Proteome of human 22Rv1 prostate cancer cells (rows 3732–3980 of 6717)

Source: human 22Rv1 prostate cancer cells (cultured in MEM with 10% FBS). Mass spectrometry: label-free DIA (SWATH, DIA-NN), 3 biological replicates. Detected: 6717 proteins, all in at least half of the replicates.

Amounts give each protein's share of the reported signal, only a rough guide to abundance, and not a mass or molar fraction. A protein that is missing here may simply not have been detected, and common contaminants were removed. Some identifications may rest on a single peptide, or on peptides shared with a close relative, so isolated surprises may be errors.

| Rank | Gene name | Accession | Abundance (ppm) | Seen in |
| --- | --- | --- | --- | --- |
| 3732 | CCDC59 | Q9P031 | 28 | 3/3 |
| 3733 | SPRYD7 | Q5W111 | 28 | 3/3 |
| 3734 | MMAA | Q8IVH4 | 28 | 3/3 |
| 3735 | DERA | Q9Y315 | 28 | 3/3 |
| 3736 | POLE | Q07864 | 28 | 3/3 |
| 3737 | WDR44 | Q5JSH3 | 28 | 3/3 |
| 3738 | BAIAP2 | Q9UQB8 | 28 | 3/3 |
| 3739 | TAOK1 | Q7L7X3 | 28 | 3/3 |
| 3740 | WDR55 | Q9H6Y2 | 28 | 3/3 |
| 3741 | USP47 | Q96K76 | 28 | 3/3 |
| 3742 | UQCC6 | Q69YU5 | 28 | 3/3 |
| 3743 | STXBP1 | P61764 | 28 | 3/3 |
| 3744 | TM7SF3 | Q9NS93 | 28 | 3/3 |
| 3745 | CERT1 | Q9Y5P4 | 28 | 3/3 |
| 3746 | CSNK1G3 | Q9Y6M4 | 28 | 3/3 |
| 3747 | PPHLN1 | Q8NEY8 | 28 | 3/3 |
| 3748 | SEPTIN14P20/SEPTIN14 | C0HM01 | 28 | 3/3 |
| 3749 | TAX1BP3 | O14907 | 28 | 3/3 |
| 3750 | ABI2 | Q9NYB9 | 28 | 3/3 |
| 3751 | BRCC3 | P46736 | 28 | 3/3 |
| 3752 | DFFB | O76075 | 28 | 3/3 |
| 3753 | MRPS21 | P82921 | 28 | 3/3 |
| 3754 | DENND10P1/DENND10 | Q6NSW5 | 28 | 3/3 |
| 3755 | EMC6 | Q9BV81 | 28 | 3/3 |
| 3756 | CARMIL1 | Q5VZK9 | 28 | 3/3 |
| 3757 | TUBB8 | Q3ZCM7 | 28 | 3/3 |
| 3758 | CWC22 | Q9HCG8 | 28 | 3/3 |
| 3759 | BOP1 | Q14137 | 28 | 3/3 |
| 3760 | SMAD1 | Q15797 | 28 | 3/3 |
| 3761 | UBE4B | O95155 | 28 | 3/3 |
| 3762 | NSUN4 | Q96CB9 | 28 | 3/3 |
| 3763 | TRAFD1 | O14545 | 28 | 3/3 |
| 3764 | PRDM10 | Q9NQV6 | 28 | 3/3 |
| 3765 | RIN2 | Q8WYP3 | 28 | 2/3 |
| 3766 | REPS1 | Q96D71 | 28 | 3/3 |
| 3767 | CLYBL | Q8N0X4 | 28 | 3/3 |
| 3768 | VPS50 | Q96JG6 | 28 | 3/3 |
| 3769 | NSL1 | Q96IY1 | 28 | 3/3 |
| 3770 | AMZ2 | Q86W34 | 28 | 3/3 |
| 3771 | NUP188 | Q5SRE5 | 28 | 3/3 |
| 3772 | NOM1 | Q5C9Z4 | 28 | 3/3 |
| 3773 | PTP4A1 | Q93096 | 28 | 3/3 |
| 3774 | H2AC4/H2AC25/H2AC6 | P04908 | 28 | 3/3 |
| 3775 | CRIP2 | P52943 | 28 | 3/3 |
| 3776 | HSF1 | Q00613 | 28 | 3/3 |
| 3777 | PNPLA2 | Q96AD5 | 28 | 3/3 |
| 3778 | CRLF3 | Q8IUI8 | 28 | 3/3 |
| 3779 | UBAC2 | Q8NBM4 | 28 | 3/3 |
| 3780 | PRCP | P42785 | 28 | 3/3 |
| 3781 | HLA-A | P04439 | 27 | 3/3 |
| 3782 | PPP4R2 | Q9NY27 | 27 | 3/3 |
| 3783 | RPRD2 | Q5VT52 | 27 | 3/3 |
| 3784 | ORMDL2 | Q53FV1 | 27 | 3/3 |
| 3785 | RNF14 | Q9UBS8 | 27 | 3/3 |
| 3786 | MRM3 | Q9HC36 | 27 | 3/3 |
| 3787 | CXorf38 | Q8TB03 | 27 | 3/3 |
| 3788 | SELENOH | Q8IZQ5 | 27 | 3/3 |
| 3789 | ZC3H13 | Q5T200 | 27 | 3/3 |
| 3790 | PPP2R5A | Q15172 | 27 | 3/3 |
| 3791 | PNPLA8 | Q9NP80 | 27 | 3/3 |
| 3792 | MINPP1 | Q9UNW1 | 27 | 3/3 |
| 3793 | RAF1 | P04049 | 27 | 3/3 |
| 3794 | CIAO3 | Q9H6Q4 | 27 | 3/3 |
| 3795 | SLC25A35 | Q3KQZ1 | 27 | 3/3 |
| 3796 | ARMT1 | Q9H993 | 27 | 3/3 |
| 3797 | HTATIP2 | Q9BUP3 | 27 | 3/3 |
| 3798 | RSBN1 | Q5VWQ0 | 27 | 3/3 |
| 3799 | PRPF39 | Q86UA1 | 27 | 3/3 |
| 3800 | ACP6 | Q9NPH0 | 27 | 3/3 |
| 3801 | STAG1 | Q8WVM7 | 27 | 3/3 |
| 3802 | ANKZF1 | Q9H8Y5 | 27 | 3/3 |
| 3803 | DGUOK | Q16854 | 27 | 3/3 |
| 3804 | ARVCF | O00192 | 27 | 3/3 |
| 3805 | AGPS | O00116 | 27 | 3/3 |
| 3806 | PCBD2 | Q9H0N5 | 27 | 3/3 |
| 3807 | PLS1 | Q14651 | 27 | 3/3 |
| 3808 | UBAP2 | Q5T6F2 | 27 | 3/3 |
| 3809 | STAM | Q92783 | 27 | 3/3 |
| 3810 | AMPD2 | Q01433 | 27 | 3/3 |
| 3811 | TRMT5 | Q32P41 | 27 | 3/3 |
| 3812 | CSRP2 | Q16527 | 27 | 3/3 |
| 3813 | ERCC2 | P18074 | 27 | 3/3 |
| 3814 | SMAP2 | Q8WU79 | 27 | 3/3 |
| 3815 | MT-ND4 | P03905 | 27 | 3/3 |
| 3816 | TJP2 | Q9UDY2 | 27 | 3/3 |
| 3817 | NAA16 | Q6N069 | 27 | 3/3 |
| 3818 | VPS72 | Q15906 | 27 | 3/3 |
| 3819 | CENPF | P49454 | 27 | 3/3 |
| 3820 | CDC42BPG | Q6DT37 | 27 | 3/3 |
| 3821 | MED24 | O75448 | 27 | 3/3 |
| 3822 | DMAC2L | Q99766 | 27 | 3/3 |
| 3823 | ATP6V1F | Q16864 | 27 | 3/3 |
| 3824 | INTS14 | Q96SY0 | 27 | 3/3 |
| 3825 | PIAS4 | Q8N2W9 | 27 | 3/3 |
| 3826 | AP1G2 | O75843 | 27 | 3/3 |
| 3827 | CTDP1 | Q9Y5B0 | 27 | 3/3 |
| 3828 | XYLB | O75191 | 27 | 3/3 |
| 3829 | TAF2 | Q6P1X5 | 27 | 3/3 |
| 3830 | GET1 | O00258 | 27 | 3/3 |
| 3831 | RIOX1 | Q9H6W3 | 27 | 3/3 |
| 3832 | SDAD1 | Q9NVU7 | 27 | 3/3 |
| 3833 | SRPK2 | P78362 | 27 | 3/3 |
| 3834 | AATF | Q9NY61 | 27 | 3/3 |
| 3835 | VIRMA | Q69YN4 | 27 | 3/3 |
| 3836 | TMED3 | Q9Y3Q3 | 27 | 3/3 |
| 3837 | EDEM3 | Q9BZQ6 | 27 | 3/3 |
| 3838 | MAPRE2 | Q15555 | 27 | 3/3 |
| 3839 | OGFOD1 | Q8N543 | 27 | 3/3 |
| 3840 | ABCC1 | P33527 | 27 | 3/3 |
| 3841 | TREX1 | Q9NSU2 | 27 | 3/3 |
| 3842 | AURKAIP1 | Q9NWT8 | 27 | 3/3 |
| 3843 | SFXN3 | Q9BWM7 | 27 | 3/3 |
| 3844 | MYO5B | Q9ULV0 | 27 | 3/3 |
| 3845 | NAA35 | Q5VZE5 | 27 | 3/3 |
| 3846 | GTPBP6 | O43824 | 27 | 3/3 |
| 3847 | SEPTIN3 | Q9UH03 | 27 | 3/3 |
| 3848 | FHIP2A | Q5W0V3 | 27 | 3/3 |
| 3849 | PRKRA | O75569 | 27 | 3/3 |
| 3850 | FDX2 | Q6P4F2 | 27 | 3/3 |
| 3851 | STX6 | O43752 | 27 | 3/3 |
| 3852 | AGAP1 | Q9UPQ3 | 27 | 3/3 |
| 3853 | NANP | Q8TBE9 | 27 | 3/3 |
| 3854 | NMD3 | Q96D46 | 27 | 3/3 |
| 3855 | SYF2 | O95926 | 27 | 3/3 |
| 3856 | PHYKPL | Q8IUZ5 | 27 | 3/3 |
| 3857 | EPHA2 | P29317 | 27 | 3/3 |
| 3858 | HSPB8 | Q9UJY1 | 27 | 3/3 |
| 3859 | SRXN1 | Q9BYN0 | 27 | 3/3 |
| 3860 | TXLNG | Q9NUQ3 | 27 | 3/3 |
| 3861 | GOPC | Q9HD26 | 27 | 3/3 |
| 3862 | WDR36 | Q8NI36 | 27 | 3/3 |
| 3863 | COG7 | P83436 | 27 | 3/3 |
| 3864 | NPM2 | Q86SE8 | 27 | 3/3 |
| 3865 | SHPK | Q9UHJ6 | 26 | 3/3 |
| 3866 | CORO7 | P57737 | 26 | 3/3 |
| 3867 | LRATD2 | Q96KN1 | 26 | 3/3 |
| 3868 | PWP2 | Q15269 | 26 | 3/3 |
| 3869 | FBXW11 | Q9UKB1 | 26 | 3/3 |
| 3870 | PNISR | Q8TF01 | 26 | 3/3 |
| 3871 | PHF10 | Q8WUB8 | 26 | 3/3 |
| 3872 | TRAPPC12 | Q8WVT3 | 26 | 3/3 |
| 3873 | EPS8L1 | Q8TE68 | 26 | 3/3 |
| 3874 | WARS2 | Q9UGM6 | 26 | 3/3 |
| 3875 | TMEM63B | Q5T3F8 | 26 | 3/3 |
| 3876 | VASP | P50552 | 26 | 3/3 |
| 3877 | ANAPC4 | Q9UJX5 | 26 | 3/3 |
| 3878 | NCAM2 | O15394 | 26 | 3/3 |
| 3879 | MAN2A1 | Q16706 | 26 | 3/3 |
| 3880 | METTL2B | Q6P1Q9 | 26 | 3/3 |
| 3881 | AIF1L | Q9BQI0 | 26 | 3/3 |
| 3882 | ALG11 | Q2TAA5 | 26 | 3/3 |
| 3883 | USP13 | Q92995 | 26 | 3/3 |
| 3884 | NQO1 | P15559 | 26 | 3/3 |
| 3885 | VIPAS39 | Q9H9C1 | 26 | 3/3 |
| 3886 | PLCG1 | P19174 | 26 | 3/3 |
| 3887 | SQOR | Q9Y6N5 | 26 | 3/3 |
| 3888 | TYMP | P19971 | 26 | 3/3 |
| 3889 | PCIF1 | Q9H4Z3 | 26 | 3/3 |
| 3890 | SH3BP1 | Q9Y3L3 | 26 | 3/3 |
| 3891 | MICU1 | Q9BPX6 | 26 | 3/3 |
| 3892 | MAPKAPK3 | Q16644 | 26 | 3/3 |
| 3893 | SHOC2 | Q9UQ13 | 26 | 3/3 |
| 3894 | RCAN3 | Q9UKA8 | 26 | 3/3 |
| 3895 | NAT1 | P18440 | 26 | 3/3 |
| 3896 | LONP2 | Q86WA8 | 26 | 3/3 |
| 3897 | CTNNA2 | P26232 | 26 | 3/3 |
| 3898 | TDP2 | O95551 | 26 | 3/3 |
| 3899 | LPIN1 | Q14693 | 26 | 3/3 |
| 3900 | DNAJB12 | Q9NXW2 | 26 | 3/3 |
| 3901 | LRRC74B | Q6ZQY2 | 26 | 3/3 |
| 3902 | HTT | P42858 | 26 | 3/3 |
| 3903 | PDCL | Q13371 | 26 | 3/3 |
| 3904 | FAM98C | Q17RN3 | 26 | 3/3 |
| 3905 | GFER | P55789 | 26 | 3/3 |
| 3906 | TAP1 | Q03518 | 26 | 3/3 |
| 3907 | RAB43 | Q86YS6 | 26 | 3/3 |
| 3908 | PFDN4 | Q9NQP4 | 26 | 3/3 |
| 3909 | PMS1 | P54277 | 26 | 3/3 |
| 3910 | NFKBIA | P25963 | 26 | 3/3 |
| 3911 | BLOC1S4 | Q9NUP1 | 26 | 3/3 |
| 3912 | IPO11 | Q9UI26 | 26 | 3/3 |
| 3913 | DYM | Q7RTS9 | 26 | 3/3 |
| 3914 | RPL7L1 | Q6DKI1 | 26 | 3/3 |
| 3915 | SGSH | P51688 | 26 | 3/3 |
| 3916 | ARL6IP4 | Q66PJ3 | 26 | 3/3 |
| 3917 | TBC1D9B | Q66K14 | 26 | 3/3 |
| 3918 | TAOK3 | Q9H2K8 | 26 | 3/3 |
| 3919 | HEXIM1 | O94992 | 26 | 3/3 |
| 3920 | CDC123 | O75794 | 26 | 3/3 |
| 3921 | PPP3R1 | P63098 | 26 | 3/3 |
| 3922 | KRR1 | Q13601 | 26 | 3/3 |
| 3923 | SACS | Q9NZJ4 | 26 | 3/3 |
| 3924 | YIF1A | O95070 | 26 | 3/3 |
| 3925 | ICMT | O60725 | 26 | 3/3 |
| 3926 | MOB2 | Q70IA6 | 26 | 3/3 |
| 3927 | NFIB | O00712 | 26 | 3/3 |
| 3928 | ASS1 | P00966 | 26 | 2/3 |
| 3929 | SRGAP2 | O75044 | 26 | 3/3 |
| 3930 | ALDH2 | P05091 | 26 | 3/3 |
| 3931 | ZFP91 | Q96JP5 | 26 | 3/3 |
| 3932 | SEPTIN4 | O43236 | 26 | 2/3 |
| 3933 | ATRAID | Q6UW56 | 26 | 3/3 |
| 3934 | VCPIP1 | Q96JH7 | 26 | 3/3 |
| 3935 | GATD1 | Q8NB37 | 26 | 3/3 |
| 3936 | SLC25A16 | P16260 | 26 | 3/3 |
| 3937 | BAG5 | Q9UL15 | 26 | 3/3 |
| 3938 | TRAPPC6B | Q86SZ2 | 26 | 3/3 |
| 3939 | ARMC6 | Q6NXE6 | 26 | 3/3 |
| 3940 | GINS2 | Q9Y248 | 26 | 3/3 |
| 3941 | RANBP9 | Q96S59 | 26 | 3/3 |
| 3942 | EXOC6 | Q8TAG9 | 25 | 3/3 |
| 3943 | ADNP | Q9H2P0 | 25 | 3/3 |
| 3944 | TMEM41A | Q96HV5 | 25 | 3/3 |
| 3945 | COBLL1 | Q53SF7 | 25 | 3/3 |
| 3946 | VANGL1 | Q8TAA9 | 25 | 3/3 |
| 3947 | MOCS3 | O95396 | 25 | 3/3 |
| 3948 | CUX1 | P39880 | 25 | 3/3 |
| 3949 | FCSK | Q8N0W3 | 25 | 3/3 |
| 3950 | SFXN2 | Q96NB2 | 25 | 3/3 |
| 3951 | PNPLA4 | P41247 | 25 | 3/3 |
| 3952 | REEP3 | Q6NUK4 | 25 | 3/3 |
| 3953 | TTC19 | Q6DKK2 | 25 | 3/3 |
| 3954 | GNL2 | Q13823 | 25 | 3/3 |
| 3955 | RMC1 | Q96DM3 | 25 | 3/3 |
| 3956 | ADD1 | P35611 | 25 | 3/3 |
| 3957 | ACTR1B | P42025 | 25 | 3/3 |
| 3958 | GPATCH4 | Q5T3I0 | 25 | 3/3 |
| 3959 | DPH2 | Q9BQC3 | 25 | 3/3 |
| 3960 | DCAF11 | Q8TEB1 | 25 | 3/3 |
| 3961 | NDC80 | O14777 | 25 | 3/3 |
| 3962 | ZMYM4 | Q5VZL5 | 25 | 3/3 |
| 3963 | SLAIN2 | Q9P270 | 25 | 3/3 |
| 3964 | RBFOX2 | O43251 | 25 | 3/3 |
| 3965 | EYA3 | Q99504 | 25 | 3/3 |
| 3966 | IGSF8 | Q969P0 | 25 | 3/3 |
| 3967 | NSA2 | O95478 | 25 | 3/3 |
| 3968 | ATG4B | Q9Y4P1 | 25 | 3/3 |
| 3969 | NBAS | A2RRP1 | 25 | 3/3 |
| 3970 | MAPK12 | P53778 | 25 | 3/3 |
| 3971 | SMG9 | Q9H0W8 | 25 | 3/3 |
| 3972 | PHRF1 | Q9P1Y6 | 25 | 3/3 |
| 3973 | CIT | O14578 | 25 | 3/3 |
| 3974 | DCAF13 | Q9NV06 | 25 | 3/3 |
| 3975 | RBM34 | P42696 | 25 | 3/3 |
| 3976 | SCAF11 | Q99590 | 25 | 3/3 |
| 3977 | NHERF2 | Q15599 | 25 | 3/3 |
| 3978 | HELLS | Q9NRZ9 | 25 | 3/3 |
| 3979 | PTPRS | Q13332 | 25 | 3/3 |
| 3980 | AGFG1 | P52594 | 25 | 3/3 |